Cdk5rap2 (CDK5 regulatory subunit-associated protein 2) in Mus musculus

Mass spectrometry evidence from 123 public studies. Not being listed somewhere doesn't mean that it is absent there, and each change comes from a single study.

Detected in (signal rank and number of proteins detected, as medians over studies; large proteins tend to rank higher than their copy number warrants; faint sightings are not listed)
- cardiomyocytes	#840 of 5500 (1 study)
- forearm bone	#980 of 6400 (1 study)
- pelvis	#950 of 6100 (1 study)
- MH22a cells	#1000 of 6300 (1 study)
- femur	#1100 of 6200 (1 study)
- mammary tumor cells	#880 of 2700 (1 study)
- B16-F10 cells	#1600 of 7400 (1 study)
- calvaria	#1300 of 4600 (1 study)
- Th17 cells	#1600 of 6000 (1 study)
- MIN6 cells	#1900 of 8300 (1 study)
- ML-1 cells	#1900 of 7000 (1 study)
- CGR8 cells	#1700 of 6000 (1 study)
- B cells	#2200 of 6800 (2 studies, 740 to 3600)
- germinal vesicle oocytes	#1100 of 1600 (1 study)
- brain endothelial cells	#2500 of 7200 (1 study)
- IMG microglial cells	#2600 of 8100 (1 study)
- spleen	#2800 of 8300 (5 studies, 1200 to 6000)
- lymph node T cells	#2600 of 7000 (1 study)
- CD8+ T cells	#2800 of 7700 (3 studies, 1300 to 5300)
- skeletal muscle	#2000 of 3900 (2 studies, 1700 to 2400)
- Th2 cells	#2700 of 7200 (2 studies, 2100 to 3300)
- cortical GFP-negative cells	#2000 of 3900 (2 studies, 870 to 3200)
- small intestine	#2800 of 6900 (1 study)
- pluripotent stem cells	#2900 of 7000 (1 study)
- blood progenitor cells	#3100 of 8300 (1 study)
- spleen B cells	#2700 of 5900 (2 studies, 2500 to 2800)
- embryo head	#3000 of 7400 (1 study)
- forebrain	#3000 of 7600 (1 study)
- adipose tissue	#2800 of 6500 (1 study)
- testis	#3200 of 8400 (3 studies, 1800 to 4300)
- colon epithelial cells	#3200 of 7700 (1 study)
- NSC-34 cells	#3000 of 6300 (1 study)
- NIH-3T3 cells	#3000 of 6200 (2 studies, 2900 to 3000)
- bone marrow-derived macrophages	#3200 of 7000 (2 studies, 2500 to 3900)
- kidney tubules	#3100 of 6600 (1 study)
- C2C12 cells	#3300 of 7200 (1 study)
- cortical astrocytes	#3100 of 6500 (1 study)
- anterior presomitic mesoderm	#3400 of 7500 (1 study)
- somites	#3400 of 7500 (1 study)
- B16 cells	#3000 of 5600 (1 study)
- glomeruli	#4000 of 9700 (1 study)
- embryonic stem cells	#3000 of 5300 (13 studies, middle half 2700 to 3400)
- lung	#3900 of 9100 (3 studies, 2900 to 4300)
- spermatocytes	#3400 of 7000 (1 study)
- N9 microglia	#3300 of 6300 (1 study)
- posterior presomitic mesoderm	#3600 of 7400 (1 study)
- activated B cells	#3700 of 7800 (2 studies, 3100 to 4400)
- spermatogonia	#3300 of 5900 (2 studies, 3200 to 3400)
- activated CD4+ T cells	#2800 of 4400 (1 study)
- naive CD8+ T cells	#2800 of 4300 (1 study)
- colon epithelium (Mus musculus with Citrobacter rodentium)	#3400 of 6300 (1 study)
- head	#3300 of 5800 (1 study)
- Neuro-2a cells	#3700 of 6900 (3 studies, 1700 to 4500)
- mIMCD-3 cells	#3100 of 5100 (2 studies, 2600 to 3600)
- T cells	#3600 of 6500 (2 studies, 3400 to 3800)
- CD4+ T cells	#3700 of 7100 (3 studies, 3700 to 4300)
- round spermatids	#3800 of 7000 (1 study)
- hepatoma cells	#4200 of 8600 (1 study)
- embryo	#3500 of 5700 (1 study)
- Ba/F3 cells	#3400 of 5300 (2 studies)
- embryonic fibroblasts	#4000 of 6900 (8 studies, middle half 1900 to 4300)
- microglia	#4200 of 7200 (4 studies, 3800 to 5100)
- diaphragm	#3900 of 6100 (1 study)
- brain	#4500 of 8200 (2 studies, 2800 to 6200)
- kidney	#5100 of 11000 (1 study)
- E0771 cells	#3900 of 6000 (1 study)
- bone marrow inflammatory monocytes	#4100 of 6700 (1 study)
- mini-oocytes	#4000 of 6000 (1 study)
- fibroblasts	#4700 of 7900 (1 study)
- cytotoxic T cells	#4400 of 6600 (1 study)
- muscle stem cells	#4500 of 6900 (1 study)
- astrocytes	#4500 of 6800 (2 studies, 4200 to 4900)
- ovary	#5500 of 7900 (1 study)

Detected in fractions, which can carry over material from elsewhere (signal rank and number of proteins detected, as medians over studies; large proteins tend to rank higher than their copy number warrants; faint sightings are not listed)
- embryonic stem cells, mitotic chromosomes	#290 of 3100 (1 study)
- pluripotent stem cells, chromatin	#770 of 5600 (1 study)
- embryonic stem cells, chromatin	#1100 of 7900 (1 study)
- primary hepatocytes, culture medium	#680 of 2900 (1 study)

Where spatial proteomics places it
- mitochondrion (UniProt gives cytoplasm and cytoskeleton)	cortical neurons, primary neurons

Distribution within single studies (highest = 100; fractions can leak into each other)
- spleen 100

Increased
- Acly shRNA knockdown vs control — mouse C3H10T1/2 cells — 1.5× (n=3)
- CD3/CD28 stimulation for 48 h vs not stimulated, Foxk1 knockout — CD8+ T cells from wild-type mice — 1.6× (n=4)
- wild-type C. rodentium-attached cells (6 dpi) vs uninfected — EpCAM+ colonic epithelial cells sorted from distal colon of C57BL/6 mice — 1.3× (n=3)
- CRM12 C. rodentium-attached cells (6 dpi) vs uninfected — EpCAM+ colonic epithelial cells sorted from distal colon of C57BL/6 mice — 1.4× (n=3)
- Usp30 knockout vs wild type, IL-2 maintained — in vitro activated cytotoxic T lymphocytes from mouse, maintained in IL-2 — 1.5× (n=4)
- Usp30 knockout vs wild type, both restimulated with anti-CD3 for 4.5 h — in vitro activated cytotoxic T lymphocytes from mouse, maintained in IL-2 — 1.5× (n=4)
- Usp30 knockout vs wild type, both restimulated with anti-CD3 for 4.5 h plus cycloheximide — in vitro activated cytotoxic T lymphocytes from mouse, maintained in IL-2 — 1.6× (n=4)
- day 3 vs day 0 of reprogramming, wild-type — mouse embryonic fibroblasts and early iPSC colonies during reprogramming with Yamanaka factors — 2.8× (n=3)
- mTOR inhibitor (48 h) vs untreated — mouse E14 embryonic stem cells — 1.5× (n=3)
- 4F mini-oocytes (day 21) vs in vivo fully grown oocytes — oocyte-like cells (mini-oocytes) induced in culture from mouse embryonic stem cells vs fully grown oocytes collected from ovaries of mice — 1.7× (n=3)
- Psmb7 knockout vs ROSA control knockout, both stimulated with LPS — RAW264.7-Dox-Cas9 mouse macrophage cells with Cas9 induced by doxycycline — 1.6× (n=3)

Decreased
- LPS + IL-4 stimulation vs naive — primary B cells from mouse lymph nodes, activated in culture — 2× (n=3)
- activated vs naive — primary B cells from mouse lymph nodes — 1.7× (n=3)
- TLR9 ligand added vs none, in wild-type B cells stimulated with anti-IgM and anti-CD40 — splenic CD23+ B cells from mice, purified and stimulated in vitro — 1.4× (n=4)
- TLR9 ligand added vs none, in Rock1 knockout B cells stimulated with anti-IgM and anti-CD40 — splenic CD23+ B cells from mice, purified and stimulated in vitro — 1.5× (n=4)
- anti-CD40 (40 h) vs naive — B cells purified from lymph nodes of adult C57BL/6 mice — 1.6× (n=3)
- anti-IgM (40 h) vs naive — B cells purified from lymph nodes of adult C57BL/6 mice — 2.3× (n=3)
- anti-IgM + anti-CD40 (40 h) vs naive — B cells purified from lymph nodes of adult C57BL/6 mice — 2.4× (n=3)
- anti-IgM + anti-CD40 + IL-4 (40 h) vs naive — B cells purified from lymph nodes of adult C57BL/6 mice — 2.2× (n=3)
- anti-IgM + IL-4 (40 h) vs naive — B cells purified from lymph nodes of adult C57BL/6 mice — 1.7× (n=3)
- C. rodentium-attached vs non-attached cells, wild-type infection at 6 dpi — EpCAM+ colonic epithelial cells sorted from distal colon of C57BL/6 mice — 1.4× (n=3)
- CYLD-deficient vs wild-type, day 3 of reprogramming — mouse embryonic fibroblasts and early iPSC colonies during reprogramming with Yamanaka factors — 1.7× (n=3)
- IgE, IL-4 and IL-33 vs untreated — cultured primary mouse mast cells — 1.8× (n=4)
- zygotene vs leptotene spermatocytes — sorted male germ cells from mouse testis — 1.7× (n=3)

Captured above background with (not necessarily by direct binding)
- anti-Menin pull-down vs control IgG pull-down — cerebral cortex of E18.5 mouse embryos — quantified only in Menin IP (n=2)
- FLAG-Eif4a2 isoform 1 pull-down vs empty FLAG vector — anti-FLAG pull-downs from Eif4a2-knockout mouse embryonic stem cells — quantified only in Eif4a2 iso1 (n=3)
- FLAG-Eif4a2 PTC pull-down vs empty FLAG vector — anti-FLAG pull-downs from Eif4a2-knockout mouse embryonic stem cells — quantified only in Eif4a2 PTC (n=3)
- KLF5 antibody pull-down vs IgG control — anti-KLF5 and control IgG immunoprecipitations from mouse E14 embryonic stem cells — quantified only in ESC KLF5 (n=3)

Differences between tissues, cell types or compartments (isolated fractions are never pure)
- cerebellum vs hippocampus, males — Mus musculus synaptic membranes — 2.9× lower (n=4)
- GFP-positive interneurons vs GFP-negative cells, both from sham mice — Mus musculus — 3.7× higher (n=6)
- kidney vs brain — Mus musculus — 1.6× higher (n=2)

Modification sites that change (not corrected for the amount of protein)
- S1243 phosphorylation (Q8K389): ruxolitinib and EPO vs EPO alone, wild-type JAK2 — mouse Ba/F3 pro-B cells expressing JAK2 — 1.6× lower (n=4)
- S1243 phosphorylation (Q8K389): etoposide (0.5 µM, 4 h) vs untreated — mouse embryonic stem cells grown in SILAC medium — 1.8× lower (n=2)
- S1363 phosphorylation (Q8K389): JAK2 V617F vs wild-type JAK2, both untreated — mouse Ba/F3 pro-B cells expressing JAK2 — 3.6× higher (n=4)
- S1363 phosphorylation (Q8K389): EPO vs untreated, wild-type JAK2 — mouse Ba/F3 pro-B cells expressing JAK2 — 2.5× higher (n=4)
- S1689 phosphorylation (Q8K389): etoposide (0.5 µM, 4 h) vs untreated — mouse embryonic stem cells grown in SILAC medium — 6.9× lower (n=2)
- S1816 phosphorylation (Q8K389): Ybx1 shRNA knockdown vs non-targeting shRNA — mouse Ba/F3 pro-B cells expressing JAK2 V617F — 1.7× lower (n=4)
- S193 phosphorylation (Q8K389): HBSS starvation (1 h) vs fed DMEM, in ULK1-re-expressing cells — ULK1/ULK2 double knockout mouse embryonic fibroblasts — 2.3× higher (n=5)
- S196 phosphorylation (Q8K389): HBSS starvation (1 h) vs fed DMEM, in ULK1-re-expressing cells — ULK1/ULK2 double knockout mouse embryonic fibroblasts — 1.9× higher (n=5)
- S483 phosphorylation (Q8K389): human ULK1 re-expression vs vector control, both starved in HBSS — ULK1/ULK2 double knockout mouse embryonic fibroblasts — 6.3× higher (n=5)